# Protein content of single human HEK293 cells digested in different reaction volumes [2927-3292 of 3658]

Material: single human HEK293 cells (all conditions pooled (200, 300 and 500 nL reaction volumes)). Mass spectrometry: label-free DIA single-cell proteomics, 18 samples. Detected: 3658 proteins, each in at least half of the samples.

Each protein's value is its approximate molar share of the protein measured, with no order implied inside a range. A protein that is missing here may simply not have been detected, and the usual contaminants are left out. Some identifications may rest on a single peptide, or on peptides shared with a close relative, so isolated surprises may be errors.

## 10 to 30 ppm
  Putative protein-lysine deacylase ABHD14B (ABHD14B)
  3-ketoacyl-CoA thiolase, peroxisomal (ACAA1)
  Anillin (ANLN)
  ADP-ribosylation factor-like protein 15 (ARL15)
  Beta-arrestin-1 (ARRB1)
  Beta-1,4-galactosyltransferase 5 (B4GALT5)
  BAG family molecular chaperone regulator 5 (BAG5)
  B-cell lymphoma/leukemia 10 (BCL10)
  E3 SUMO-protein ligase CBX4 (CBX4)
  CDKN2AIP N-terminal-like protein (CDKN2AIPNL)
  Chromosome transmission fidelity protein 18 homolog (CHTF18)
  COMM domain-containing protein 1 (COMMD1)
  Cytochrome c oxidase assembly protein COX11, mitochondrial (COX11)
  Complexin-1 (CPLX1)
  Serine/threonine-protein phosphatase CPPED1 (CPPED1)
  CTTNBP2 N-terminal-like protein (CTTNBP2NL)
  Cytoplasmic tRNA 2-thiolation protein 2 (CTU2)
  Cullin-4A (CUL4A)
  Cytochrome P450 20A1 (CYP20A1)
  DCN1-like protein 1 (DCUN1D1)
  Peroxisomal 2,4-dienoyl-CoA reductase [(3E)-enoyl-CoA-producing] (DECR2)
  Putative ATP-dependent RNA helicase DHX57 (DHX57)
  Disks large homolog 1 (DLG1)
  DnaJ homolog subfamily B member 4 (DNAJB4)
  Dedicator of cytokinesis protein 9 (DOCK9)
  Dihydropyrimidinase-related protein 3 (DPYSL3)
  Kinetochore-associated protein DSN1 homolog (DSN1)
  E2F-associated phosphoprotein (EAPP)
  EH domain-containing protein 1 (EHD1)
  Elongator complex protein 6 (ELP6)
  Band 4.1-like protein 3 (EPB41L3)
  Splicing factor ESS-2 homolog (ESS2)
  Electron transfer flavoprotein-ubiquinone oxidoreductase, mitochondrial (ETFDH)
  Protein FAM98A (FAM98A)
  Fructose-1,6-bisphosphatase isozyme 2 (FBP2)
  Protein farnesyltransferase/geranylgeranyltransferase type-1 subunit alpha (FNTA)
  Lysosomal alpha-glucosidase (GAA)
  Glycerophosphocholine phosphodiesterase GPCPD1 (GPCPD1)
  General transcription factor 3C polypeptide 3 (GTF3C3)
  General transcription factor 3C polypeptide 4 (GTF3C4)
  Putative GTP-binding protein 6 (GTPBP6)
  Immunoglobulin-binding protein 1 (IGBP1)
  Scaffold protein ILK (ILK)
  Inhibitor of growth protein 5 (ING5)
  Importin-11 (IPO11)
  Protein IWS1 homolog (IWS1)
  KIF-binding protein (KIFBP)
  Krueppel-like factor 16 (KLF16)
  Lethal(2) giant larvae protein homolog 1 (LLGL1)
  Lysophosphatidylcholine acyltransferase 2 (LPCAT2)
  E3 ubiquitin-protein transferase MAEA (MAEA)
  MAP7 domain-containing protein 1 (MAP7D1)
  Mediator of RNA polymerase II transcription subunit 17 (MED17)
  Alpha-1,6-mannosyl-glycoprotein 2-beta-N-acetylglucosaminyltransferase (MGAT2)
  Motile sperm domain-containing protein 2 (MOSPD2)
  Myelin protein zero-like protein 1 (MPZL1)
  Mevalonate kinase (MVK)
  Condensin complex subunit 3 (NCAPG)
  p21-activated protein kinase-interacting protein 1 (PAK1IP1)
  Pyruvate dehydrogenase phosphatase regulatory subunit, mitochondrial (PDPR)
  Proline-, glutamic acid- and leucine-rich protein 1 (PELP1)
  PHD finger protein 23 (PHF23)
  GPI-anchor transamidase component PIGT (PIGT)
  GPI-anchor transamidase component PIGU (PIGU)
  Bifunctional polynucleotide phosphatase/kinase (PNKP)
  DNA-directed RNA polymerase III subunit RPC4 (POLR3D)
  Sulfhydryl oxidase 2 (QSOX2)
  Ras-related protein Rab-34 (RAB34)
  Rab3 GTPase-activating protein catalytic subunit (RAB3GAP1)
  DNA repair protein RAD51 homolog 3 (RAD51C)
  RPA-related protein RADX (RADX)
  RNA-binding protein 42 (RBM42)
  Ribosome production factor 1 (RPF1)
  Superkiller complex protein 2 (SKIC2)
  Nucleotide sugar transporter SLC35B4 (SLC35B4)
  Sphingomyelin phosphodiesterase 4 (SMPD4)
  Serum response factor-binding protein 1 (SRFBP1)
  Signal transducer and activator of transcription 3 (STAT3)
  Serine/threonine-protein kinase 3 (STK3)
  Serine/threonine-protein kinase 38 (STK38)
  Surfeit locus protein 1 (SURF1)
  F-box-like/WD repeat-containing protein TBL1X (TBL1X)
  THO complex subunit 2 (THOC2)
  Apoptosis-stimulating of p53 protein 2 (TP53BP2)
  TraB domain-containing protein (TRABD)
  Unconventional prefoldin RPB5 interactor 1 (URI1)
  Ubiquitin carboxyl-terminal hydrolase 28 (USP28)
  Vascular endothelial growth factor C (VEGFC)
  WD repeat-containing protein 26 (WDR26)
  Splicing factor YJU2 (YJU2)
  Zinc finger CCHC domain-containing protein 9 (ZCCHC9)
  Zinc finger protein 787 (ZNF787)

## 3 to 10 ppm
  Protein AAR2 homolog (AAR2)
  Multidrug resistance-associated protein 1 (ABCC1)
  Abl interactor 2 (ABI2)
  Acyl-CoA dehydrogenase family member 11 (ACAD11)
  Very long-chain specific acyl-CoA dehydrogenase, mitochondrial (ACADVL)
  Acyl-coenzyme A thioesterase 8 (ACOT8)
  Peroxisomal acyl-coenzyme A oxidase 1 (ACOX1)
  Actin-related protein 5 (ACTR5)
  A disintegrin and metalloproteinase with thrombospondin motifs 1 (ADAMTS1)
  Proteasomal ubiquitin receptor ADRM1 (ADRM1)
  A-kinase anchor protein 17A (AKAP17A)
  CD166 antigen (ALCAM)
  Retinal dehydrogenase 2 (ALDH1A2)
  Alpha-ketoglutarate-dependent dioxygenase alkB homolog 3 (ALKBH3)
  Ankyrin repeat and LEM domain-containing protein 2 (ANKLE2)
  MICOS complex subunit MIC27 (APOOL)
  Aprataxin (APTX)
  ADP-ribosylation factor GTPase-activating protein 3 (ARFGAP3)
  Rho guanine nucleotide exchange factor 6 (ARHGEF6)
  ADP-ribosylation factor-like protein 17 (ARL17A)
  Armadillo repeat-containing X-linked protein 3 (ARMCX3)
  Tether containing UBX domain for GLUT4 (ASPSCR1)
  Phospholipid-transporting ATPase IG (ATP11C)
  Aurora kinase A (AURKA)
  Beta-2-microglobulin (B2M)
  BAG family molecular chaperone regulator 1 (BAG1)
  Bromodomain adjacent to zinc finger domain protein 1A (BAZ1A)
  Breakpoint cluster region protein (BCR)
  Bleomycin hydrolase (BLMH)
  BRCA1-associated protein (BRAP)
  Lys-63-specific deubiquitinase BRCC36 (BRCC3)
  Mitotic checkpoint serine/threonine-protein kinase BUB1 beta (BUB1B)
  UPF0461 protein C5orf24 (C5orf24)
  Coiled-coil domain-containing protein 106 (CCDC106)
  Mitochondrial potassium channel (CCDC51)
  Cyclin-H (CCNH)
  Serine/threonine-protein kinase MRCK beta (CDC42BPB)
  Cyclin-dependent kinase 5 (CDK5)
  CDK5 regulatory subunit-associated protein 3 (CDK5RAP3)
  Phosphatidate cytidylyltransferase 2 (CDS2)
  Centromere protein H (CENPH)
  Centrosomal protein of 131 kDa (CEP131)
  Chromodomain-helicase-DNA-binding protein 1 (CHD1)
  Choline dehydrogenase, mitochondrial (CHDH)
  Inhibitor of nuclear factor kappa-B kinase subunit alpha (CHUK)
  Cyclin-dependent kinases regulatory subunit 2 (CKS2)
  CLIP-associating protein 1 (CLASP1)
  CCR4-NOT transcription complex subunit 11 (CNOT11)
  Conserved oligomeric Golgi complex subunit 4 (COG4)
  COMM domain-containing protein 3 (COMMD3)
  COMM domain-containing protein 9 (COMMD9)
  Catechol O-methyltransferase (COMT)
  COP9 signalosome complex subunit 7b (COPS7B)
  Coronin-1A (CORO1A)
  Carboxypeptidase A4 (CPA4)
  Death domain-containing protein CRADD (CRADD)
  Casein kinase I isoform alpha (CSNK1A1)
  Casein kinase I isoform delta (CSNK1D)
  CTD small phosphatase-like protein 2 (CTDSPL2)
  Catenin alpha-2 (CTNNA2)
  Cathepsin B (CTSB)
  Cytoplasmic tRNA 2-thiolation protein 1 (CTU1)
  Dystroglycan 1 (DAG1)
  DDB1- and CUL4-associated factor 7 (DCAF7)
  m7GpppX diphosphatase (DCPS)
  ATP-dependent RNA helicase DDX55 (DDX55)
  Decreased expression in renal and prostate cancer protein (DERPC)
  2-oxoadipate dehydrogenase complex component E1 (DHTKD1)
  DnaJ homolog subfamily C member 13 (DNAJC13)
  Dedicator of cytokinesis protein 7 (DOCK7)
  Diphthine--ammonia ligase (DPH6)
  Cytoplasmic dynein 2 light intermediate chain 1 (DYNC2LI1)
  Ethylmalonyl-CoA decarboxylase (ECHDC1)
  Extracellular matrix protein 1 (ECM1)
  Selenocysteine-specific elongation factor (EEFSEC)
  Eukaryotic translation initiation factor 1 (EIF1)
  Translation initiation factor eIF2B subunit delta (EIF2B4)
  Elongin-A (ELOA)
  Elongator complex protein 2 (ELP2)
  Endonuclease G, mitochondrial (ENDOG)
  Endosome-associated-trafficking regulator 1 (ENTR1)
  GTPase Era, mitochondrial (ERAL1)
  ELKS/Rab6-interacting/CAST family member 1 (ERC1)
  DNA excision repair protein ERCC-6-like (ERCC6L)
  Exocyst complex component 2 (EXOC2)
  Fanconi anemia group D2 protein (FANCD2)
  NADPH:adrenodoxin oxidoreductase, mitochondrial (FDXR)
  Peptidyl-prolyl cis-trans isomerase FKBP7 (FKBP7)
  Fibronectin type-III domain-containing protein 3A (FNDC3A)
  Forkhead box protein K2 (FOXK2)
  Forkhead box protein O4 (FOXO4)
  FAD-dependent oxidoreductase domain-containing protein 1 (FOXRED1)
  Fibronectin type III and SPRY domain-containing protein 1 (FSD1)
  Tissue alpha-L-fucosidase (FUCA1)
  Polypeptide N-acetylgalactosaminyltransferase 9 (GALNT9)
  GRIP and coiled-coil domain-containing protein 2 (GCC2)
  ADP-ribosylation factor-binding protein GGA2 (GGA2)
  ADP-ribosylation factor-binding protein GGA3 (GGA3)
  ARF GTPase-activating protein GIT2 (GIT2)
  Beta-galactosidase (GLB1)
  Guanine nucleotide-binding protein G(o) subunit alpha (GNAO1)
  Golgin subfamily A member 3 (GOLGA3)
  Golgin subfamily A member 5 (GOLGA5)
  Beta-adrenergic receptor kinase 1 (GRK2)
  Glycogen [starch] synthase, liver (GYS2)
  HAUS augmin-like complex subunit 3 (HAUS3)
  Holocytochrome c-type synthase (HCCS)
  Adenosine 5'-monophosphoramidase HINT3 (HINT3)
  HLA class I histocompatibility antigen, A alpha chain (HLA-A)
  Hyaluronan mediated motility receptor (HMMR)
  Heme oxygenase 1 (HMOX1)
  Homeobox protein Hox-B6 (HOXB6)
  Hyccin 2 (HYCC2)
  Protein turtle homolog A (IGSF9)
  Inner centromere protein (INCENP)
  Interferon regulatory factor 2-binding protein 1 (IRF2BP1)
  Histone acetyltransferase KAT8 (KAT8)
  Voltage-gated potassium channel subunit beta-2 (KCNAB2)
  Kelch-like ECH-associated protein 1 (KEAP1)
  Importin subunit alpha-3 (KPNA4)
  Ribosomal biogenesis protein LAS1L (LAS1L)
  RNA polymerase-associated protein LEO1 (LEO1)
  Galectin-3-binding protein (LGALS3BP)
  Leucine-rich repeat flightless-interacting protein 2 (LRRFIP2)
  Mitogen-activated protein kinase kinase kinase 7 (MAP3K7)
  Mitogen-activated protein kinase kinase kinase kinase 5 (MAP4K5)
  E3 ubiquitin-protein ligase MARCHF5 (MARCHF5)
  MTOR-associated protein MEAK7 (MEAK7)
  Mediator of RNA polymerase II transcription subunit 23 (MED23)
  Mediator of RNA polymerase II transcription subunit 27 (MED27)
  Mediator of RNA polymerase II transcription subunit 4 (MED4)
  N(6)-adenosine-methyltransferase non-catalytic subunit METTL14 (METTL14)
  Calcium uptake protein 1, mitochondrial (MICU1)
  MMS19 nucleotide excision repair protein homolog (MMS19)
  Large ribosomal subunit protein mL65 (MRPS30)
  Transcription termination factor 3, mitochondrial (MTERF3)
  Translation initiation factor IF-2, mitochondrial (MTIF2)
  Phosphatidylinositol-3,5-bisphosphate 3-phosphatase MTMR6 (MTMR6)
  Myosin-14 (MYH14)
  Unconventional myosin-Id (MYO1D)
  NAD(P)H-hydrate epimerase (NAXE)
  Nibrin (NBN)
  Kinetochore protein NDC80 homolog (NDC80)
  Bifunctional heparan sulfate N-deacetylase/N-sulfotransferase 1 (NDST1)
  Nectin-2 (NECTIN2)
  Negative elongation factor C/D (NELFCD)
  Protein NipSnap homolog 3A (NIPSNAP3A)
  Uncharacterized protein NKAPD1 (NKAPD1)
  Nucleolar protein 8 (NOL8)
  NPC intracellular cholesterol transporter 1 (NPC1)
  Nuclear receptor-binding protein (NRBP1)
  7-methylguanosine phosphate-specific 5'-nucleotidase (NT5C3B)
  NEDD8 ultimate buster 1 (NUB1)
  Iron-sulfur cluster transfer protein NUBPL (NUBPL)
  Kinetochore protein Nuf2 (NUF2)
  Protein numb homolog (NUMB)
  Inositol polyphosphate 5-phosphatase OCRL (OCRL)
  Origin recognition complex subunit 3 (ORC3)
  Oxysterol-binding protein-related protein 1 (OSBPL1A)
  Oxysterol-binding protein-related protein 8 (OSBPL8)
  Ubiquitin thioesterase otulin (OTULIN)
  Proton-activated chloride channel (PACC1)
  Polyadenylate-binding protein-interacting protein 1 (PAIP1)
  Poly [ADP-ribose] polymerase 2 (PARP2)
  Xaa-Pro dipeptidase (PEPD)
  PHD finger protein 10 (PHF10)
  Phosphatidylinositol 4-kinase type 2-alpha (PI4K2A)
  Phosphatidylinositol 4-phosphate 3-kinase C2 domain-containing subunit beta (PIK3C2B)
  Phosphatidylinositol 3-kinase regulatory subunit alpha (PIK3R1)
  1-phosphatidylinositol 4,5-bisphosphate phosphodiesterase gamma-2 (PLCG2)
  Pleckstrin homology domain-containing family A member 1 (PLEKHA1)
  Multifunctional procollagen lysine hydroxylase and glycosyltransferase LH3 (PLOD3)
  Protein POF1B (POF1B)
  DNA-directed RNA polymerase I subunit RPA43 (POLR1F)
  DNA-directed RNA polymerase III subunit RPC2 (POLR3B)
  DNA-directed RNA polymerase III subunit RPC3 (POLR3C)
  Protein phosphatase 1 regulatory subunit 14C (PPP1R14C)
  Serine/threonine-protein phosphatase 2A 56 kDa regulatory subunit epsilon isoform (PPP2R5E)
  Serine/threonine-protein phosphatase 2B catalytic subunit gamma isoform (PPP3CC)
  Palmitoyl-protein thioesterase 1 (PPT1)
  5'-AMP-activated protein kinase catalytic subunit alpha-2 (PRKAA2)
  Protein kinase C alpha type (PRKCA)
  Major prion protein (PRNP)
  Endothelial protein C receptor (PROCR)
  Proline-rich protein 3 (PRR3)
  Protein PRRC2A (PRRC2A)
  Phosphatidylserine synthase 1 (PTDSS1)
  Tyrosine-protein phosphatase non-receptor type 2 (PTPN2)
  Transcriptional regulator protein Pur-beta (PURB)
  Glutamyl-tRNA(Gln) amidotransferase subunit A, mitochondrial (QRSL1)
  Rab11 family-interacting protein 1 (RAB11FIP1)
  Ras-related protein Rab-8B (RAB8B)
  RAF proto-oncogene serine/threonine-protein kinase (RAF1)
  Retinoblastoma-like protein 1 (RBL1)
  RNA exonuclease 4 (REXO4)
  Mitochondrial Rho GTPase 1 (RHOT1)
  Serine/threonine-protein kinase RIO1 (RIOK1)
  E3 ubiquitin-protein transferase RMND5A (RMND5A)
  E3 ubiquitin-protein ligase RNF113A (RNF113A)
  mRNA-capping enzyme (RNGTT)
  Ribosomal protein S6 kinase alpha-5 (RPS6KA5)
  Lysine-specific demethylase RSBN1L (RSBN1L)
  RNA 3'-terminal phosphate cyclase (RTCA)
  Retrotransposon Gag-like protein 8C (RTL8C)
  Spindle assembly abnormal protein 6 homolog (SASS6)
  Short coiled-coil protein (SCOC)
  Protein transport protein Sec24D (SEC24D)
  Leucine-rich repeat protein SHOC-2 (SHOC2)
  S-phase kinase-associated protein 2 (SKP2)
  Electrogenic aspartate/glutamate antiporter SLC25A12, mitochondrial (SLC25A12)
  Solute carrier family 2, facilitated glucose transporter member 1 (SLC2A1)
  Solute carrier family 35 member B1 (SLC35B1)
  Metal cation symporter ZIP14 (SLC39A14)
  Cationic amino acid transporter 2 (SLC7A2)
  Mothers against decapentaplegic homolog 4 (SMAD4)
  SWI/SNF-related matrix-associated actin-dependent regulator of chromatin subfamily A member 1 (SMARCA1)
  Structural maintenance of chromosomes protein 5 (SMC5)
  Protein-lysine N-trimethyltransferase SMYD5 (SMYD5)
  Sorting nexin-9 (SNX9)
  SPATS2-like protein (SPATS2L)
  Spectrin beta chain, non-erythrocytic 2 (SPTBN2)
  SLIT-ROBO Rho GTPase-activating protein 1 (SRGAP1)
  Serine/threonine-protein kinase 32C (STK32C)
  Stomatin (STOM)
  Striatin-3 (STRN3)
  Dolichyl-diphosphooligosaccharide--protein glycosyltransferase subunit STT3B (STT3B)
  Syntaxin-binding protein 2 (STXBP2)
  SURP and G-patch domain-containing protein 2 (SUGP2)
  Transforming acidic coiled-coil-containing protein 3 (TACC3)
  Transcription initiation factor TFIID subunit 13 (TAF13)
  F-box-like/WD repeat-containing protein TBL1XR1 (TBL1XR1)
  TATA box-binding protein-like 1 (TBPL1)
  Tyrosyl-DNA phosphodiesterase 1 (TDP1)
  Transcription elongation factor, mitochondrial (TEFM)
  Mitochondrial import inner membrane translocase subunit Tim10 B (TIMM10B)
  Transmembrane protein 177 (TMEM177)
  tRNA (uracil-5-)-methyltransferase homolog A (TRMT2A)
  tRNA (guanine(37)-N(1))-methyltransferase (TRMT5)
  Short transient receptor potential channel 5 (TRPC5)
  tRNA-splicing endonuclease subunit Sen34 (TSEN34)
  Tetratricopeptide repeat protein 33 (TTC33)
  Tetratricopeptide repeat protein 9C (TTC9C)
  Tubulin beta-4A chain (TUBB4A)
  Gamma-tubulin complex component 3 (TUBGCP3)
  Ubiquitin-associated domain-containing protein 2 (UBAC2)
  Ubiquitin-conjugating enzyme E2 E3 (UBE2E3)
  Ubiquitin-conjugating enzyme E2 G1 (UBE2G1)
  Ubiquitin conjugation factor E4 A (UBE4A)
  Ubiquitin conjugation factor E4 B (UBE4B)
  Ubiquitin-fold modifier-conjugating enzyme 1 (UFC1)
  BRCA1-A complex subunit RAP80 (UIMC1)
  Ubiquitin carboxyl-terminal hydrolase 1 (USP1)
  Ubiquitin carboxyl-terminal hydrolase 19 (USP19)
  Ubiquitin carboxyl-terminal hydrolase 24 (USP24)
  Ubiquitin carboxyl-terminal hydrolase 8 (USP8)
  Vasodilator-stimulated phosphoprotein (VASP)
  Vacuolar protein sorting-associated protein 26C (VPS26C)
  Vacuolar protein sorting-associated protein 28 homolog (VPS28)
  Vacuolar protein sorting-associated protein 33A (VPS33A)
  Vacuolar protein sorting-associated protein 53 homolog (VPS53)
  Wings apart-like protein homolog (WAPL)
  WW domain-binding protein 4 (WBP4)
  WD repeat-containing protein 41 (WDR41)
  tRNA (34-2'-O)-methyltransferase regulator WDR6 (WDR6)
  Protein Wiz (WIZ)
  DNA repair protein complementing XP-C cells (XPC)
  5'-3' exoribonuclease 1 (XRN1)
  Ubiquitin thioesterase OTU1 (YOD1)
  Zinc finger CCCH domain-containing protein 7B (ZC3H7B)
  Zinc finger MYM-type protein 3 (ZMYM3)
  Zinc finger protein 263 (ZNF263)
  Zinc finger protein 629 (ZNF629)
  Centromere/kinetochore protein zw10 homolog (ZW10)
  Protein zwilch homolog (ZWILCH)